**SUMO2/3-associated chromatin proteins in human VCaP prostate cancer cells (rows 1–241 of 483)**

VCaP is a castration-resistant human prostate cancer cell line that expresses the androgen receptor. Chromatin from vehicle-treated cells was crosslinked, and SUMO2/3 and whatever it is attached to or bound with was immunoprecipitated (RIME), then compared with a non-specific IgG pull-down. SUMO2/3 is a small protein modifier that is conjugated to many nuclear proteins, especially transcription factors and chromatin regulators.

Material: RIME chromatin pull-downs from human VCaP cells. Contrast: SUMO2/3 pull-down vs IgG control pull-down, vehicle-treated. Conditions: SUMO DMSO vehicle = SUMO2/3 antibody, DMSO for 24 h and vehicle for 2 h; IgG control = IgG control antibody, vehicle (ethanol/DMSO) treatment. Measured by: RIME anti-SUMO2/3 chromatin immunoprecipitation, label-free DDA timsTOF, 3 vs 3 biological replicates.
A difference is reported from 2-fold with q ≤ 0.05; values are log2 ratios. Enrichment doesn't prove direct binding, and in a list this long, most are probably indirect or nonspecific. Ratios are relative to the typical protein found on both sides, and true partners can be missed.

Of 3152 proteins compared, 483 were enriched.

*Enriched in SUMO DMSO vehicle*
gene,accession,name,log2_fold_change,same_direction_in,q
ADNP,Q9H2P0,Activity-dependent neuroprotector homeobox protein,+6.9,3/3,0.002
CHD4,Q14839,Chromodomain-helicase-DNA-binding protein 4,+6.9,3/3,0.01
GTF2I,P78347,General transcription factor II-I,+6.4,3/3,0.03
MTA1,Q13330,Metastasis-associated protein MTA1,+6.4,3/3,0.001
ATRX,P46100,Transcriptional regulator ATRX,+6.3,3/3,0.001
MORC3,Q14149,MORC family CW-type zinc finger protein 3,+6.1,3/3,0.0008
SMC3,Q9UQE7,Structural maintenance of chromosomes protein 3,+6.1,3/3,0.005
PML,P29590,Protein PML,+6.0,3/3,0.0005
GATAD2B,Q8WXI9,Transcriptional repressor p66-beta,+6.0,3/3,0.001
KDM3B,Q7LBC6,Lysine-specific demethylase 3B,+6.0,3/3,0.005
SMCHD1,A6NHR9,Structural maintenance of chromosomes flexible hinge domain-containing protein 1,+5.8,3/3,0.005
RCOR1,Q9UKL0,REST corepressor 1,+5.8,3/3,0.0005
SMC1A,Q14683,Structural maintenance of chromosomes protein 1A,+5.7,3/3,0.005
TRIM33,Q9UPN9,E3 ubiquitin-protein ligase TRIM33,+5.7,3/3,0.005
FOXP1,Q9H334,Forkhead box protein P1,+5.6,3/3,0.002
RANBP2,P49792,E3 SUMO-protein ligase RanBP2,+5.6,3/3,0.02
EHMT1,Q9H9B1,Histone-lysine N-methyltransferase EHMT1,+5.6,3/3,0.0006
PIAS1,O75925,E3 SUMO-protein ligase PIAS1,+5.6,3/3,0.0006
HDAC1,Q13547,Histone deacetylase 1,+5.5,3/3,0.003
ZBTB10,Q96DT7,Zinc finger and BTB domain-containing protein 10,+5.5,3/3,0.0006
TPR,P12270,Nucleoprotein TPR,+5.5,3/3,0.005
UBA2,Q9UBT2,SUMO-activating enzyme subunit 2,+5.4,3/3,0.008
SIN3A,Q96ST3,Paired amphipathic helix protein Sin3a,+5.4,3/3,0.0006
HCFC1,P51610,Host cell factor 1,+5.3,3/3,0.003
PBRM1,Q86U86,Protein polybromo-1,+5.3,3/3,0.007
SART3,Q15020,"Spliceosome associated factor 3, U4/U6 recycling protein",+5.3,3/3,0.02
SMARCA4,P51532,SWI/SNF-related matrix-associated actin-dependent regulator of chromatin subfamily A member 4,+5.2,3/3,0.01
NFIX,Q14938,Nuclear factor 1 X-type,+5.2,3/3,0.005
GTF3C4,Q9UKN8,General transcription factor 3C polypeptide 4,+5.2,3/3,0.002
SMARCC1,Q92922,SWI/SNF complex subunit SMARCC1,+5.2,3/3,0.01
TLE3,Q04726,Transducin-like enhancer protein 3,+5.2,3/3,0.003
HDAC2,Q92769,Histone deacetylase 2,+5.1,3/3,0.001
PDS5A,Q29RF7,Sister chromatid cohesion protein PDS5 homolog A,+5.1,3/3,0.05
XPO5,Q9HAV4,Exportin-5,+5.1,3/3,0.04
SAE1,Q9UBE0,SUMO-activating enzyme subunit 1,+5.1,3/3,0.003
RIF1,Q5UIP0,Telomere-associated protein RIF1,+5.1,3/3,0.008
MCM4,P33991,DNA replication licensing factor MCM4,+5.1,3/3,0.05
RAD50,Q92878,DNA repair protein RAD50,+5.0,3/3,0.04
CTBP2,P56545,C-terminal-binding protein 2,+5.0,3/3,0.002
PIAS2,O75928,E3 SUMO-protein ligase PIAS2,+5.0,3/3,0.0009
RNF20,Q5VTR2,E3 ubiquitin-protein ligase BRE1A,+5.0,3/3,0.02
SMARCA5,O60264,SWI/SNF-related matrix-associated actin-dependent regulator of chromatin subfamily A member 5,+5.0,3/3,0.03
MSH2,P43246,DNA mismatch repair protein Msh2,+4.9,3/3,0.002
MCM5,P33992,DNA replication licensing factor MCM5,+4.9,3/3,0.04
RNF40,O75150,E3 ubiquitin-protein ligase BRE1B,+4.9,3/3,0.01
RBBP4,Q09028,Histone-binding protein RBBP4,+4.9,3/3,0.01
MCM2,P49736,DNA replication licensing factor MCM2,+4.9,3/3,0.05
PDS5B,Q9NTI5,Sister chromatid cohesion protein PDS5 homolog B,+4.9,3/3,0.02
RPA1,P27694,Replication protein A 70 kDa DNA-binding subunit,+4.9,3/3,0.04
USP28,Q96RU2,Ubiquitin carboxyl-terminal hydrolase 28,+4.8,3/3,0.001
MCM6,Q14566,DNA replication licensing factor MCM6,+4.8,3/3,0.04
CDC5L,Q99459,Cell division cycle 5-like protein,+4.8,3/3,0.05
SMARCC2,Q8TAQ2,SWI/SNF complex subunit SMARCC2,+4.8,3/3,0.002
SUPT6H,Q7KZ85,Transcription elongation factor SPT6,+4.7,3/3,0.01
GMPS,P49915,GMP synthase [glutamine-hydrolyzing],+4.7,3/3,0.05
CHD8,Q9HCK8,Chromodomain-helicase-DNA-binding protein 8,+4.6,3/3,0.002
SART1,O43290,U4/U6.U5 tri-snRNP-associated protein 1,+4.6,3/3,0.03
SUPT5H,O00267,Transcription elongation factor SPT5,+4.6,3/3,0.02
RBBP7,Q16576,Histone-binding protein RBBP7,+4.6,3/3,0.008
SMARCA2,P51531,SWI/SNF-related matrix-associated actin-dependent regulator of chromatin subfamily A member 2,+4.6,3/3,0.002
TBL1XR1,Q9BZK7,F-box-like/WD repeat-containing protein TBL1XR1,+4.6,3/3,0.02
USP7,Q93009,Ubiquitin carboxyl-terminal hydrolase 7,+4.6,3/3,0.03
MCM3,P25205,DNA replication licensing factor MCM3,+4.5,3/3,0.05
KDM6A,O15550,Lysine-specific demethylase 6A,+4.5,3/3,0.002
BAZ1B,Q9UIG0,Tyrosine-protein kinase BAZ1B,+4.5,3/3,0.02
TDP2,O95551,Tyrosyl-DNA phosphodiesterase 2,+4.5,3/3,0.01
QRICH1,Q2TAL8,Transcriptional regulator QRICH1,+4.5,3/3,0.002
WDR5,P61964,WD repeat-containing protein 5,+4.5,3/3,0.005
POLR2A,P24928,DNA-directed RNA polymerase II subunit RPB1,+4.5,3/3,0.002
SMARCE1,Q969G3,SWI/SNF-related matrix-associated actin-dependent regulator of chromatin subfamily E member 1,+4.5,3/3,0.003
RANGAP1,P46060,Ran GTPase-activating protein 1,+4.5,3/3,0.02
ERG,P11308,Transcriptional regulator ERG,+4.5,3/3,0.003
MRE11,P49959,Double-strand break repair protein MRE11,+4.4,3/3,0.03
FOXA1,P55317,Hepatocyte nuclear factor 3-alpha,+4.4,3/3,0.02
ZC3H14,Q6PJT7,Zinc finger CCCH domain-containing protein 14,+4.4,3/3,0.005
NBN,O60934,Nibrin,+4.4,3/3,0.005
CBX3,Q13185,Chromobox protein homolog 3,+4.4,3/3,0.02
FKBP5,Q13451,Peptidyl-prolyl cis-trans isomerase FKBP5,+4.4,3/3,0.02
LTA4H,P09960,Leukotriene A-4 hydrolase,+4.4,3/3,0.04
CHD3,Q12873,Chromodomain-helicase-DNA-binding protein 3,+4.4,3/3,0.02
THOC1,Q96FV9,THO complex subunit 1,+4.3,3/3,0.003
SBNO1,A3KN83,Protein strawberry notch homolog 1,+4.3,3/3,0.008
MSH6,P52701,DNA mismatch repair protein Msh6,+4.3,3/3,0.003
CRNKL1,Q9BZJ0,Crooked neck-like protein 1,+4.2,3/3,0.02
PSME3,P61289,Proteasome activator complex subunit 3,+4.2,3/3,0.005
NELFE,P18615,Negative elongation factor E,+4.2,3/3,0.01
PPM1G,O15355,Protein phosphatase 1G,+4.2,3/3,0.01
RECQL,P46063,ATP-dependent DNA helicase Q1,+4.2,3/3,0.05
ACTL6A,O96019,Actin-like protein 6A,+4.2,3/3,0.01
USP48,Q86UV5,Ubiquitin carboxyl-terminal hydrolase 48,+4.2,3/3,0.009
GTF3C5,Q9Y5Q8,General transcription factor 3C polypeptide 5,+4.2,3/3,0.008
CTBP1,Q13363,C-terminal-binding protein 1,+4.2,3/3,0.02
GTF2B,Q00403,Transcription initiation factor IIB,+4.2,3/3,0.004
OGT,O15294,UDP-N-acetylglucosamine--peptide N-acetylglucosaminyltransferase 110 kDa subunit,+4.1,3/3,0.01
SRRM2,Q9UQ35,Serine/arginine repetitive matrix protein 2,+4.1,3/3,0.05
RAD21,O60216,Double-strand-break repair protein rad21 homolog,+4.1,3/3,0.004
NELFCD,Q8IXH7,Negative elongation factor C/D,+4.0,3/3,0.004
EPM2AIP1,Q7L775,EPM2A-interacting protein 1,+4.0,3/3,0.005
MBD1,Q9UIS9,Methyl-CpG-binding domain protein 1,+4.0,3/3,0.005
UBXN7,O94888,UBX domain-containing protein 7,+4.0,3/3,0.006
THOC2,Q8NI27,THO complex subunit 2,+4.0,3/3,0.006
SAMHD1,Q9Y3Z3,Deoxynucleoside triphosphate triphosphohydrolase SAMHD1,+4.0,3/3,0.04
PPP4R3A,Q6IN85,Serine/threonine-protein phosphatase 4 regulatory subunit 3A,+4.0,3/3,0.007
SMARCB1,Q12824,SWI/SNF-related matrix-associated actin-dependent regulator of chromatin subfamily B member 1,+4.0,3/3,0.01
PAPSS1,O43252,Bifunctional 3'-phosphoadenosine 5'-phosphosulfate synthase 1,+4.0,3/3,0.05
PRPF3,O43395,U4/U6 small nuclear ribonucleoprotein Prp3,+4.0,3/3,0.01
BAZ2A,Q9UIF9,Bromodomain adjacent to zinc finger domain protein 2A,+3.9,3/3,0.007
NR2F2,P24468,COUP transcription factor 2,+3.9,3/3,0.006
RBM25,P49756,RNA-binding protein 25,+3.9,3/3,0.04
KDM2A,Q9Y2K7,Lysine-specific demethylase 2A,+3.9,3/3,0.04
RPA2,P15927,Replication protein A 32 kDa subunit,+3.9,3/3,0.02
CUL4B,Q13620,Cullin-4B,+3.9,3/3,0.008
BRD3,Q15059,Bromodomain-containing protein 3,+3.8,3/3,0.02
SRSF11,Q05519,Serine/arginine-rich splicing factor 11,+3.8,3/3,0.03
ASH2L,Q9UBL3,Set1/Ash2 histone methyltransferase complex subunit ASH2,+3.8,3/3,0.01
RING1,Q06587,E3 ubiquitin-protein ligase RING1,+3.8,3/3,0.01
SON,P18583,Protein SON,+3.8,3/3,0.007
WAPL,Q7Z5K2,Wings apart-like protein homolog,+3.8,3/3,0.01
FAM50A,Q14320,Protein FAM50A,+3.8,3/3,0.04
DDB1,Q16531,DNA damage-binding protein 1,+3.7,3/3,0.01
UBE2I,P63279,SUMO-conjugating enzyme UBC9,+3.7,3/3,0.008

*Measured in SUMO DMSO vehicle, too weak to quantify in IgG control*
gene_name,accession,name,replicates_detected
ZNF462,Q96JM2,Zinc finger protein 462,3/3
MGA,Q8IWI9,MAX gene-associated protein,3/3
ZMYM2,Q9UBW7,Zinc finger MYM-type protein 2,3/3
POGZ,Q7Z3K3,Pogo transposable element with ZNF domain,3/3
ZMYM4,Q5VZL5,Zinc finger MYM-type protein 4,3/3
KDM1A,O60341,Lysine-specific histone demethylase 1A,3/3
WIZ,O95785,Protein Wiz,3/3
YEATS2,Q9ULM3,YEATS domain-containing protein 2,3/3
TRRAP,Q9Y4A5,Transformation/transcription domain-associated protein,3/3
ZMYND8,Q9ULU4,MYND-type zinc finger-containing chromatin reader ZMYND8,3/3
ZBTB20,Q9HC78,Zinc finger and BTB domain-containing protein 20,3/3
BEND3,Q5T5X7,BEN domain-containing protein 3,3/3
TRIM24,O15164,Transcription intermediary factor 1-alpha,3/3
NCOR2,Q9Y618,Nuclear receptor corepressor 2,3/3
MTA2,O94776,Metastasis-associated protein MTA2,3/3
CASZ1,Q86V15,Zinc finger protein castor homolog 1,3/3
GRHL2,Q6ISB3,Grainyhead-like protein 2 homolog,3/3
GTF3C1,Q12789,General transcription factor 3C polypeptide 1,3/3
SETDB1,Q15047,Histone-lysine N-methyltransferase SETDB1,3/3
EHMT2,Q96KQ7,Histone-lysine N-methyltransferase EHMT2,3/3
NCOR1,O75376,Nuclear receptor corepressor 1,3/3
EP400,Q96L91,E1A-binding protein p400,3/3
ZNF644,Q9H582,Zinc finger protein 644,3/3
CHAMP1,Q96JM3,Chromosome alignment-maintaining phosphoprotein 1,3/3
TP53BP1,Q12888,TP53-binding protein 1,3/3
CUX1,P39880,Homeobox protein cut-like 1,3/3
ZNF445,P59923,Zinc finger protein 445,3/3
ATF7IP,Q6VMQ6,Activating transcription factor 7-interacting protein 1,3/3
ZHX2,Q9Y6X8,Zinc fingers and homeoboxes protein 2,3/3
RSF1,Q96T23,Remodeling and spacing factor 1,3/3
ZNF687,Q8N1G0,Zinc finger protein 687,3/3
ZHX1,Q9UKY1,Zinc fingers and homeoboxes protein 1,3/3
GATAD2A,Q86YP4,Transcriptional repressor p66-alpha,3/3
ARID1A,O14497,AT-rich interactive domain-containing protein 1A,3/3
ZNF451,Q9Y4E5,E3 SUMO-protein ligase ZNF451,3/3
MBD3,O95983,Methyl-CpG-binding domain protein 3,3/3
BPTF,Q12830,Nucleosome-remodeling factor subunit BPTF,3/3
ZHX3,Q9H4I2,Zinc fingers and homeoboxes protein 3,3/3
ZBTB21,Q9ULJ3,Zinc finger and BTB domain-containing protein 21,3/3
EMSY,Q7Z589,BRCA2-interacting transcriptional repressor EMSY,3/3
IRF2BP2,Q7Z5L9,Interferon regulatory factor 2-binding protein 2,3/3
KIAA1958,Q8N8K9,Uncharacterized protein KIAA1958,3/3
SETX,Q7Z333,Probable helicase senataxin,3/3
L3MBTL2,Q969R5,Lethal(3)malignant brain tumor-like protein 2,3/3
RCOR3,Q9P2K3,REST corepressor 3,3/3
GLYR1,Q49A26,Cytokine-like nuclear factor N-PAC,3/3
ZFHX3,Q15911,Zinc finger homeobox protein 3,3/3
ZNF592,Q92610,Zinc finger protein 592,3/3
KMT2C,Q8NEZ4,Histone-lysine N-methyltransferase 2C,3/3
ZBTB2,Q8N680,Zinc finger and BTB domain-containing protein 2,3/3
BCOR,Q6W2J9,BCL-6 corepressor,3/3
MORC2,Q9Y6X9,ATPase MORC2,3/3
GTF3C3,Q9Y5Q9,General transcription factor 3C polypeptide 3,3/3
SPINDOC,Q9BUA3,Spindlin interactor and repressor of chromatin-binding protein,3/3
KDM5C,P41229,Lysine-specific demethylase 5C,3/3
STAG2,Q8N3U4,Cohesin subunit SA-2,3/3
SMARCD2,Q92925,SWI/SNF-related matrix-associated actin-dependent regulator of chromatin subfamily D member 2,3/3
ZZZ3,Q8IYH5,ZZ-type zinc finger-containing protein 3,3/3
IRF2BPL,Q9H1B7,Probable E3 ubiquitin-protein ligase IRF2BPL,3/3
ZMYM3,Q14202,Zinc finger MYM-type protein 3,3/3
CHD6,Q8TD26,Chromodomain-helicase-DNA-binding protein 6,3/3
MIDEAS,Q6PJG2,Mitotic deacetylase-associated SANT domain protein,3/3
KDM5A,P29375,Lysine-specific demethylase 5A,3/3
RAD54L2,Q9Y4B4,Helicase ARIP4,3/3
IRF2BP1,Q8IU81,Interferon regulatory factor 2-binding protein 1,3/3
NR2C2,P49116,Nuclear receptor subfamily 2 group C member 2,3/3
PAXIP1,Q6ZW49,PAX-interacting protein 1,3/3
ATAD2,Q6PL18,ATPase family AAA domain-containing protein 2,3/3
NCOA2,Q15596,Nuclear receptor coactivator 2,3/3
NIPBL,Q6KC79,Nipped-B-like protein,3/3
ARID5B,Q14865,AT-rich interactive domain-containing protein 5B,3/3
LCOR,Q96JN0,Ligand-dependent corepressor,3/3
RERE,Q9P2R6,Arginine-glutamic acid dipeptide repeats protein,3/3
DMAP1,Q9NPF5,DNA methyltransferase 1-associated protein 1,3/3
GTF3C2,Q8WUA4,General transcription factor 3C polypeptide 2,3/3
ARL14EP,Q8N8R7,ARL14 effector protein,3/3
UBR5,O95071,E3 ubiquitin-protein ligase UBR5,3/3
ZNF639,Q9UID6,Zinc finger protein 639,3/3
NELFA,Q9H3P2,Negative elongation factor A,3/3
TPX2,Q9ULW0,Targeting protein for Xklp2,3/3
PCGF6,Q9BYE7,Polycomb group RING finger protein 6,3/3
RREB1,Q92766,Ras-responsive element-binding protein 1,3/3
MED12,Q93074,Mediator of RNA polymerase II transcription subunit 12,3/3
TCF20,Q9UGU0,Transcription factor 20,3/3
CIZ1,Q9ULV3,Cip1-interacting zinc finger protein,3/3
KAT7,O95251,Histone acetyltransferase KAT7,3/3
NACC1,Q96RE7,Nucleus accumbens-associated protein 1,3/3
FANCI,Q9NVI1,Fanconi anemia group I protein,3/3
ZNF148,Q9UQR1,Zinc finger protein 148,3/3
TSEN34,Q9BSV6,tRNA-splicing endonuclease subunit Sen34,3/3
TBX3,O15119,T-box transcription factor TBX3,3/3
WDHD1,O75717,WD repeat and HMG-box DNA-binding protein 1,3/3
HOXB13,Q92826,Homeobox protein Hox-B13,3/3
YEATS4,O95619,YEATS domain-containing protein 4,3/3
RAI1,Q7Z5J4,Retinoic acid-induced protein 1,3/3
LIN54,Q6MZP7,Protein lin-54 homolog,3/3
ARID4B,Q4LE39,AT-rich interactive domain-containing protein 4B,3/3
KAT14,Q9H8E8,Cysteine-rich protein 2-binding protein,3/3
KDM5B,Q9UGL1,Lysine-specific demethylase 5B,3/3
UBN2,Q6ZU65,Ubinuclein-2,3/3
TADA3,O75528,Transcriptional adapter 3,3/3
KIFC1,Q9BW19,Kinesin-like protein KIFC1,3/3
SMARCAD1,Q9H4L7,SWI/SNF-related matrix-associated actin-dependent regulator of chromatin subfamily A containing DEAD/H box 1,3/3
ARID2,Q68CP9,AT-rich interactive domain-containing protein 2,3/3
ZNF274,Q96GC6,Neurotrophin receptor-interacting factor homolog,3/3
RBBP5,Q15291,Retinoblastoma-binding protein 5,3/3
KMT2D,O14686,Histone-lysine N-methyltransferase 2D,3/3
SIN3B,O75182,Paired amphipathic helix protein Sin3b,3/3
DNTTIP1,Q9H147,Deoxynucleotidyltransferase terminal-interacting protein 1,3/3
PHF12,Q96QT6,PHD finger protein 12,3/3
BRD2,P25440,Bromodomain-containing protein 2,3/3
ZNF518A,Q6AHZ1,Zinc finger protein 518A,3/3
POLR3B,Q9NW08,DNA-directed RNA polymerase III subunit RPC2,3/3
HOXA13,P31271,Homeobox protein Hox-A13,3/3
POLR3A,O14802,DNA-directed RNA polymerase III subunit RPC1,3/3
DCAF1,Q9Y4B6,DDB1- and CUL4-associated factor 1,3/3
EP300,Q09472,Histone acetyltransferase p300,3/3
MBIP,Q9NS73,MAP3K12-binding inhibitory protein 1,3/3
ZC3H11A,O75152,Zinc finger CCCH domain-containing protein 11A,3/3
ARID4A,P29374,AT-rich interactive domain-containing protein 4A,3/3

The enriched proteins include the SUMO machinery itself (UBA2, PIAS1, RANBP2) and PML, along with NuRD corepressor subunits (CHD4, MTA1, GATAD2B, HDAC1, RBBP7) and many zinc-finger chromatin factors that are typical SUMO targets. The IgG control recovered far fewer proteins than the SUMO2/3 pull-down, so the fold values overstate enrichment and are best read as a ranking.